# Debaryomyces hansenii proteome at 1.5 M sodium perchlorate compared with no added salt

Perchlorate salts occur in Martian soils and brines; the perchlorate anion is chaotropic, loosening the structure of proteins and membranes. The halotolerant yeast Debaryomyces hansenii was grown in 1.5 M sodium perchlorate and compared with cultures without added salt, both harvested in exponential growth. Whole-cell proteins were quantified by label-free data-independent acquisition.

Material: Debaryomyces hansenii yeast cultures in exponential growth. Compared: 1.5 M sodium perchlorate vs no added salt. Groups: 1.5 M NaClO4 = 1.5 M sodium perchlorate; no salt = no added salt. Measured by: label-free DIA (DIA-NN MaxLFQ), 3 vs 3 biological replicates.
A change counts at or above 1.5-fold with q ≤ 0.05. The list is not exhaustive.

Of 2132 proteins compared, 120 were higher and 76 lower in “1.5 M NaClO4” than in “no salt”.

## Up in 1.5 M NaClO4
symbol,name,factor,q
DEHA2A01408g,Formate dehydrogenase,26-fold,2e-05
DEHA2C02552g,P-type Na(+) transporter,8.7-fold,1e-05
DEHA2D03520g,Ornithine transcarbamylase,8.5-fold,0.0005
DEHA2F06094g,Homocysteine/cysteine synthase,6.4-fold,5e-05
DEHA2A12144g,D-arabinitol 2-dehydrogenase [ribulose-forming],6.3-fold,0.0002
DEHA2G09108g,P-type Na(+) transporter,5.7-fold,4e-05
DEHA2B02420g,Citrulline--aspartate ligase,5.7-fold,1e-05
DEHA2B12870g,Protein-lysine N-methyltransferase,5.3-fold,0.005
DEHA2C11858g,DEHA2C11858p,4.8-fold,0.0001
CPA1,Carbamoyl phosphate synthase arginine-specific small chain,4.1-fold,0.0005
DEHA2E05148g,DEHA2E05148p,4-fold,0.0006
DEHA2D02970g,Mitochondrial thiamine pyrophosphate carrier 1,4-fold,0.0002
DEHA2G15642g,glutamate synthase (NADH),3.8-fold,1e-05
DEHA2A01518g,DEHA2A01518p,3.8-fold,0.0005
DEHA2C03278g,Pheromone-regulated membrane protein 10,3.6-fold,0.0005
DEHA2C05412g,Carbamoyl phosphate synthase arginine-specific large chain,3.5-fold,0.0001
DEHA2B15774g,3'-phosphoadenylylsulfate reductase,3.4-fold,0.0002
DEHA2C17204g,Glutamate dehydrogenase,3.1-fold,5e-05
DEHA2E12804g,Adenylyl-sulfate kinase,3.1-fold,5e-05
DEHA2C02464g,DEHA2C02464p,3-fold,0.0003
ARG8,"Acetylornithine aminotransferase, mitochondrial",2.9-fold,0.002
MET3,Sulfate adenylyltransferase,2.9-fold,0.0001
DEHA2C03630g,DEHA2C03630p,2.8-fold,0.0002
DEHA2C01562g,DEHA2C01562p,2.8-fold,0.003
DEHA2F00792g,DEHA2F00792p,2.8-fold,0.001
DEHA2F10736g,Acetylglutamate kinase,2.8-fold,4e-05
DEHA2C02376g,Galactose-1-phosphate uridylyltransferase,2.7-fold,0.002
DEHA2F01100g,Fructose-bisphosphatase,2.7-fold,0.0006
DEHA2E07128g,DEHA2E07128p,2.7-fold,0.002
DEHA2A03542g,Dihydroxyacetone kinase,2.5-fold,0.0002
DEHA2A11858g,Candidapepsin,2.4-fold,0.002
DEHA2D15180g,DEHA2D15180p,2.3-fold,0.005
DEHA2B00572g,DEHA2B00572p,2.3-fold,0.002
DEHA2B03806g,DEHA2B03806p,2.2-fold,0.006
DEHA2A09790g,DEHA2A09790p,2.2-fold,0.0001
ETR1,"Enoyl-[acyl-carrier-protein] reductase 1, mitochondrial",2.2-fold,0.001
DEHA2C13662g,Arginosuccinase,2.2-fold,0.0002
DEHA2F09680g,DEHA2F09680p,2.2-fold,0.0001
DEHA2G21362g,DEHA2G21362p,2.2-fold,0.02
DEHA2E17270g,D-lactate dehydratase,2.2-fold,0.003
DEHA2G19602g,DEHA2G19602p,2.1-fold,0.008
DEHA2B07612g,Allantoicase,2.1-fold,0.0005
DEHA2G05522g,DEHA2G05522p,2.1-fold,0.03
DEHA2A07700g,DEHA2A07700p,2.1-fold,0.008
DEHA2E02024g,DEHA2E02024p,2.1-fold,0.007
DEHA2D11748g,DEHA2D11748p,2.1-fold,0.01
DEHA2E16104g,DEHA2E16104p,2.1-fold,0.01
DEHA2F02904g,DEHA2F02904p,2-fold,0.02
DEHA2E01364g,DEHA2E01364p,2-fold,0.005
DEHA2F04972g,Assimilatory sulfite reductase (NADPH),2-fold,0.0002
DEHA2A04818g,DEHA2A04818p,2-fold,0.002
DEHA2C12056g,DEHA2C12056p,2-fold,0.02
DEHA2E10692g,Isocitrate dehydrogenase,2-fold,0.0002
DEHA2D05346g,DEHA2D05346p,2-fold,0.01
DEHA2E01804g,DEHA2E01804p,2-fold,0.007
DEHA2E23716g,DEHA2E23716p,2-fold,0.002
DEHA2F01716g,DEHA2F01716p,1.9-fold,0.01
DEHA2G08602g,"Mannan endo-1,6-alpha-mannosidase",1.9-fold,0.01
DEHA2E21274g,"3'(2'),5'-bisphosphate nucleotidase",1.9-fold,0.0002
DEHA2F09570g,"Ketol-acid reductoisomerase, mitochondrial",1.9-fold,0.0001
MDE1,Methylthioribulose-1-phosphate dehydratase,1.9-fold,0.003
DEHA2E22748g,Isocitrate dehydrogenase,1.9-fold,0.0002
DEHA2B15070g,assimilatory sulfite reductase (NADPH),1.9-fold,0.0006
DEHA2G20790g,DEHA2G20790p,1.9-fold,0.01
SSU72,RNA polymerase II subunit A C-terminal domain phosphatase SSU72,1.9-fold,0.01
DEHA2D17688g,DEHA2D17688p,1.9-fold,0.007
DEHA2F17424g,"Saccharopine dehydrogenase [NADP(+), L-glutamate-forming]",1.9-fold,0.0002
OCT1,Mitochondrial intermediate peptidase,1.8-fold,0.02
DEHA2B05522g,Mitochondrial thiamine pyrophosphate carrier 1,1.8-fold,0.002
DEHA2C13354g,Protein-serine/threonine kinase,1.8-fold,0.001
DEHA2G10824g,DEHA2G10824p,1.8-fold,0.02
DEHA2C03014g,DEHA2C03014p,1.8-fold,0.005
DEHA2F25014g,DEHA2F25014p,1.7-fold,0.02
DEHA2F25960g,DEHA2F25960p,1.7-fold,0.005
DEHA2B15334g,DEHA2B15334p,1.7-fold,0.002
ISN1,IMP-specific 5'-nucleotidase 1,1.7-fold,0.02
DEHA2F02882g,DEHA2F02882p,1.7-fold,0.0005
DEHA2C10648g,DEHA2C10648p,1.7-fold,0.003
DEHA2E01694g,Alanine--glyoxylate aminotransferase,1.7-fold,0.0008
LEU2,3-isopropylmalate dehydrogenase,1.7-fold,0.003
DEHA2G08976g,DEHA2G08976p,1.7-fold,0.01
DEHA2C11660g,3-isopropylmalate dehydratase,1.7-fold,0.0003
DEHA2E21824g,"Aconitate hydratase, mitochondrial",1.7-fold,0.0005
LYS4,"Homoaconitase, mitochondrial",1.7-fold,0.001
DEHA2D17996g,"Carnitine O-acetyltransferase, mitochondrial",1.7-fold,0.02
DEHA2G01254g,Methylenetetrahydrofolate reductase,1.7-fold,0.01
DEHA2E08140g,Glycerol-3-phosphate dehydrogenase,1.7-fold,0.003
DEHA2B07546g,DEHA2B07546p,1.6-fold,0.03
SFH5,Phosphatidylinositol transfer protein SFH5,1.6-fold,0.03
DEHA2E22198g,DEHA2E22198p,1.6-fold,0.001
DEHA2D12430g,Vacuolar protein sorting-associated protein,1.6-fold,0.004
DEHA2G14432g,DEHA2G14432p,1.6-fold,0.03
MCA1,Metacaspase-1,1.6-fold,0.002
DEHA2F06710g,DEHA2F06710p,1.6-fold,0.04
DEHA2C12430g,non-specific serine/threonine protein kinase,1.6-fold,0.03
DEHA2B10846g,DEHA2B10846p,1.6-fold,0.003
DEHA2C08184g,DEHA2C08184p,1.6-fold,0.03
DEHA2F16236g,Cysteine synthase 1,1.6-fold,0.003
DEHA2F20394g,Citrate synthase,1.6-fold,0.003
DEHA2D07084g,DEHA2D07084p,1.6-fold,0.007
DEHA2F05962g,Gamma-glutamylcyclotransferase,1.6-fold,0.02
DEHA2C09306g,Pyruvate carboxylase,1.6-fold,0.0006
DEHA2B14212g,DEHA2B14212p,1.6-fold,0.03
DEHA2G19646g,Mitochondrial thiamine pyrophosphate carrier 1,1.6-fold,0.05
DEHA2A09152g,Oleate-induced peroxisomal protein POX18,1.5-fold,0.003
DEHA2E06996g,DEHA2E06996p,1.5-fold,0.05
DEHA2G24310g,Glycerol kinase,1.5-fold,0.006
DEHA2G02354g,DEHA2G02354p,1.5-fold,0.002
DEHA2E18348g,Mitogen-activated protein kinase,1.5-fold,0.01
DEHA2F13068g,D-xylose reductase [NAD(P)H],1.5-fold,0.007
DEHA2D11396g,Aspartate-semialdehyde dehydrogenase,1.5-fold,0.007
DEHA2G06798g,DEHA2G06798p,1.5-fold,0.04
GLN1,Glutamine synthetase,1.5-fold,0.004
DEHA2G02970g,DEHA2G02970p,1.5-fold,0.04
DEHA2E19360g,Transcription elongation factor 1 homolog,1.5-fold,0.05
DEHA2C01100g,DEHA2C01100p,1.5-fold,0.007

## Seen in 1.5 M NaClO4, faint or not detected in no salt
gene_name,protein,replicates_detected
DEHA2F16412g,DEHA2F16412p,3/3
DEHA2C11528g,"1,3-beta-glucanosyltransferase",3/3
EFM5,Protein-lysine N-methyltransferase EFM5,3/3
DEHA2B09768g,DEHA2B09768p,3/3

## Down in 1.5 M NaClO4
gene,protein,factor,q
DEHA2B15840g,DEHA2B15840p,8.9-fold,1e-05
HEM1,"5-aminolevulinate synthase, mitochondrial",5.5-fold,0.0001
DEHA2G05962g,Inositol-3-phosphate synthase,4-fold,0.001
DEHA2E00528g,DEHA2E00528p,3.9-fold,0.02
DEHA2G14300g,Squalene epoxidase,3.7-fold,0.0002
DEHA2G10274g,thioredoxin-dependent peroxiredoxin,3.6-fold,0.0002
DEHA2B09702g,Aminopeptidase,3.5-fold,0.0001
DEHA2E17952g,Proline dehydrogenase,3.3-fold,0.0006
DEHA2G20482g,Multifunctional fusion protein,3.2-fold,0.004
DEHA2G24706g,Arginase,3.1-fold,0.0001
DEHA2D18920g,DEHA2D18920p,2.9-fold,0.0007
DEHA2C05236g,Aspartate transaminase,2.9-fold,0.0002
DEHA2G24816g,Nitric oxide dioxygenase,2.6-fold,0.0004
DEHA2F06006g,Ornithine aminotransferase,2.5-fold,0.0005
DEHA2B03366g,DEHA2B03366p,2.4-fold,0.02
DEHA2C09196g,DEHA2C09196p,2.3-fold,0.0002
DEHA2G19844g,DEHA2G19844p,2.3-fold,0.0002
DEHA2D05522g,L-lactate dehydrogenase (cytochrome),2.1-fold,0.05
DEHA2G25014g,Nitric oxide dioxygenase,2.1-fold,0.03
DEHA2A03476g,DEHA2A03476p,2.1-fold,0.004
DEHA2C16786g,U three protein 23,2.1-fold,0.004
DEHA2C15686g,cystathionine gamma-lyase,2.1-fold,0.01
DEHA2G15400g,Leukotriene A(4) hydrolase,2-fold,0.001
DEHA2D07040g,Urea amidolyase,2-fold,0.0002
DEHA2D14608g,DEHA2D14608p,2-fold,0.005
CFD1,Cytosolic Fe-S cluster assembly factor CFD1,1.9-fold,0.003
DEHA2C04554g,Probable NADPH dehydrogenase,1.9-fold,0.04
DEHA2E14542g,DEHA2E14542p,1.9-fold,0.006
DEHA2C03828g,Alternative oxidase,1.9-fold,0.0006
DEHA2D16786g,Found in mitochondrial proteome protein 38,1.8-fold,0.0005
DEHA2D07568g,NADH:ubiquinone reductase (non-electrogenic),1.8-fold,0.0002
DEHA2G05346g,DEHA2G05346p,1.8-fold,0.04
DEHA2B15708g,DEHA2B15708p,1.8-fold,0.02
DEHA2F08712g,acetyl-CoA C-acetyltransferase,1.8-fold,0.001
DEHA2F10670g,ATP-dependent RNA helicase,1.7-fold,0.04
FES1,Hsp70 nucleotide exchange factor FES1,1.7-fold,0.003
DEHA2C14586g,Cystathionine beta-synthase,1.7-fold,0.0007
DBP10,ATP-dependent RNA helicase DBP10,1.7-fold,0.01
DEHA2D04070g,DEHA2D04070p,1.7-fold,0.02
EFG1,rRNA-processing protein EFG1,1.7-fold,0.007
DEHA2G14586g,aspartyl aminopeptidase,1.7-fold,0.0009
DEHA2C14300g,DEHA2C14300p,1.7-fold,0.007
TRM82,tRNA (guanine-N(7)-)-methyltransferase non-catalytic subunit TRM82,1.7-fold,0.003
BFR2,Protein BFR2,1.6-fold,0.05
DEHA2F26378g,Nicotinate-nucleotide pyrophosphorylase [carboxylating],1.6-fold,0.004
DEHA2G17688g,DEHA2G17688p,1.6-fold,0.008
TPI1,Triosephosphate isomerase,1.6-fold,0.003
DEHA2G23716g,Protein SDA1,1.6-fold,0.001
DEHA2E08734g,DEHA2E08734p,1.6-fold,0.02
DEHA2D10824g,DEHA2D10824p,1.6-fold,0.02
RLP7,Ribosome biogenesis protein RLP7,1.6-fold,0.02
SPB1,AdoMet-dependent rRNA methyltransferase SPB1,1.6-fold,0.02
DEHA2B08184g,Endonuclease,1.6-fold,0.04
NSA2,Ribosome biogenesis protein NSA2,1.6-fold,0.002
DEHA2C13596g,DEHA2C13596p,1.6-fold,0.009
DEHA2E00836g,L-lactate dehydrogenase (cytochrome),1.6-fold,0.009
DEHA2B00924g,DEHA2B00924p,1.6-fold,0.05
DRS1,ATP-dependent RNA helicase DRS1,1.5-fold,0.003
APT1,Adenine phosphoribosyltransferase,1.5-fold,0.02
DEHA2D02552g,FPP:FPP farnesyltransferase,1.5-fold,0.04
DEHA2F22176g,DEHA2F22176p,1.5-fold,0.05
DEHA2D02816g,DEHA2D02816p,1.5-fold,0.03
DEHA2A01232g,DEHA2A01232p,1.5-fold,0.003
DEHA2B02090g,DEHA2B02090p,1.5-fold,0.02
DEHA2E04598g,DEHA2E04598p,1.5-fold,0.01
DEHA2G22286g,Histidine kinase,1.5-fold,0.02
DEHA2E01474g,Nucleolar GTP-binding protein 2,1.5-fold,0.005
DEHA2G18348g,DEHA2G18348p,1.5-fold,0.02
DEHA2F13156g,Glucose-6-phosphate isomerase,1.5-fold,0.002
DEHA2F03872g,Acyl-CoA desaturase,1.5-fold,0.006
DEHA2F06182g,Pyrroline-5-carboxylate reductase,1.5-fold,0.002
DEHA2E05808g,DEHA2E05808p,1.5-fold,0.001
DEHA2G09702g,DEHA2G09702p,1.5-fold,0.03

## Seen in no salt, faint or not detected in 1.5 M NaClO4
gene,description,replicates_detected
DEHA2D10120g,DEHA2D10120p,3/3
DEHA2B14784g,low-specificity L-threonine aldolase,3/3
DEHA2B04202g,DEHA2B04202p,3/3

Sulfate assimilation enzymes rise together (sulfate adenylyltransferase, adenylyl-sulfate kinase, 3'-phosphoadenylylsulfate reductase, homocysteine/cysteine synthase), as does much of arginine biosynthesis (both carbamoyl phosphate synthase chains, acetylglutamate kinase, acetylornithine aminotransferase, ornithine transcarbamylase). The P-type Na+ transporters are also up, reflecting the sodium load. Mitochondrial 5-aminolevulinate synthase, squalene epoxidase and a thioredoxin-dependent peroxiredoxin are lower.